Title: Small molecules in lung of sedentary adult female F344 rats (reversed-phase LC-MS, positive mode)

Lungs were taken from adult female Fischer 344 rats that served as sedentary controls in an endurance exercise training study. For eight weeks these control rats were placed on a stationary treadmill for a short time each day, so that their handling matched the trained rats. Powdered whole lung was extracted and analysed by untargeted reversed-phase liquid chromatography with positive-mode electrospray mass spectrometry, which favours lipids such as phosphatidylcholines and acylcarnitines.

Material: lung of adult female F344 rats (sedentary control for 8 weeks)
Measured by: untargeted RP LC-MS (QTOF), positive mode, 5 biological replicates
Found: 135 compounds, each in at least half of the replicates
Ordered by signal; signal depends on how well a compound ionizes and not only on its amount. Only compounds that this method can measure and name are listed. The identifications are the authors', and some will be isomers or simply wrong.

1. LPC 16:0
2. LPC 18:2
3. LPC 20:4
4. PC 32:2
5. PC 32:1
6. PC 34:1
7. LPC 18:1
8. LPC 20:3
9. CAR 2:0
10. PC 36:2
11. CAR 18:1
12. PC 32:0
13. CAR 16:0
14. PC 36:3
15. CAR 18:0
16. PC 34:2
17. PC 30:0
18. PC 28:0
19. PC 36:4
20. SM 34:2;O2
21. CAR 14:0
22. LPC 16:1
23. SM 42:2;O2
24. DG 34:2
25. DG 36:3
26. CAR 4:0
27. LPC 17:0
28. PC 34:4
29. Nicotinamide
30. PC 34:3
31. CAR 18:2
32. CAR 5:0
33. PC 40:6
34. PC 38:6
35. Sphingosine
36. CAR 16:1
37. Glycerophosphocholine
38. CAR 3:0
39. CAR 12:0
40. SM 40:1;O2
41. DG 34:1
42. CAR 14:1
43. Deoxyguanosine
44. LPC 14:0
45. MG 18:1
46. Uric acid
47. CAR 6:0
48. SM 38:1;O2
49. Sphinganine
50. LPC 15:0
51. LPC 20:0
52. PC 40:8
53. CAR 16:3
54. SM 40:2;O2
55. SM 36:1;O2
56. Valine
57. Carnitine
58. CAR 4:0;OH
59. MG 16:0
60. Creatine
61. Tryptophan
62. DG 18:1_18:1
63. SM 36:2;O2
64. Leucine or Isoleucine
65. CAR 5:0;OH
66. Proline
67. CAR 10:0
68. CAR 20:0
69. CAR 8:0
70. Cholesterol
71. PC 33:2
72. Alanine
73. Leucine
74. 5'-Methylthioadenosine
75. CAR 10:1
76. Sphingosine 1-phosphate
77. SM 32:1;O2
78. DG 32:0
79. CAR 16:2
80. Glycocholic acid
81. DG 32:1
82. LPE 18:0
83. Guanine
84. Spermidine
85. CAR 12:1
86. Hypoxanthine
87. GMP
88. Ile-Pro
89. Isoleucine
90. Choline
91. Phenylalanine
92. Glucose
93. alpha-Tocopherol
94. Pantothenic acid
95. Spermine
96. CAR 10:0;OH
97. CAR 14:2
98. gamma-Glutamylleucine
99. SM 32:2;O2
100. Leu-Pro
101. Indole-3-propionic acid
102. N-Acetylleucine
103. Methionine
104. LPE 18:2
105. CAR 8:0;OH
106. Citric acid
107. Glutamine
108. Indoleacetic acid
109. CAR 8:1
110. FA 12:0;NH2
111. Biliverdin
112. Serotonin
113. CAR 5:1
114. SM 35:1;O2
115. Aminobutyric acid
116. Cytidine
117. Glu-Phe
118. gamma-Glutamylisoleucine
119. Pyridoxamine
120. Kynurenine
121. gamma-Glutamyltyrosine
122. Deoxycholic acid
123. Pro-Phe
124. Hippuric acid
125. 2-Piperidinone
126. CAR 11:0
127. Phe-Phe
128. Ile-Val
129. N-Acetylserotonin
130. Lysine
131. 1-Methyladenosine
132. CAR 9:0
133. Indole-3-lactic acid
134. Phe-Trp
135. Ser-Leu

Lysophosphatidylcholines, led by LPC 16:0, and phosphatidylcholines dominate the top of the list. That fits lung tissue, where surfactant and membranes are rich in choline phospholipids. Acetylcarnitine and long-chain acylcarnitines such as CAR 18:1 and CAR 16:0 also rank high, reflecting fatty-acid traffic into mitochondria.